**anxa13 (Annexin), Danio rerio [Q6PHG3]**

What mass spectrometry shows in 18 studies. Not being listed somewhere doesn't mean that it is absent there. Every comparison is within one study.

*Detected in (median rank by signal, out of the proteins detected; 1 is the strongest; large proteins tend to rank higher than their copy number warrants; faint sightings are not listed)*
- atrium	rank 370 of 5300 (1 study)
- heart atrium	rank 160 of 830 (1 study)
- ventricle	rank 400 of 5000 (1 study)
- gut	rank 140 of 480 (1 study)
- eye	rank 280 of 1700 (2 studies, 260 to 300)
- larva	rank 650 of 3700 (2 studies, 600 to 700)
- heart ventricle	rank 240 of 440 (1 study)
- endothelial cells	rank 500 of 2000 (1 study)
- tectum and habenula	rank 320 of 720 (1 study)
- heart	rank 450 of 1200 (1 study)
- medulla oblongata	rank 380 of 580 (1 study)
- telencephalon	rank 430 of 700 (1 study)
- larval trunk	rank 1200 of 5700 (1 study)
- gastrointestinal tract	rank 680 of 1700 (1 study)
- liver	rank 1300 of 5200 (1 study)
- testis	rank 670 of 1100 (1 study)
- embryo	rank 1100 of 1500 (1 study)
- sperm	rank 2200 of 4700 (1 study)

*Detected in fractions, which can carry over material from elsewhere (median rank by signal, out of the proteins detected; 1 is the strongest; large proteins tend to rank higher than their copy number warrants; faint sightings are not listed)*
- lens, cortex	rank 150 of 1600 (1 study)
- lens, nucleus	rank 190 of 1500 (1 study)

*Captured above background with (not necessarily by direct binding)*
- BONCAT (DBCO-agarose click) pull-downs from whole zebrafish larvae; AHA-labeled (4 mM, 48 h) vs unlabeled control: 6× (n=3)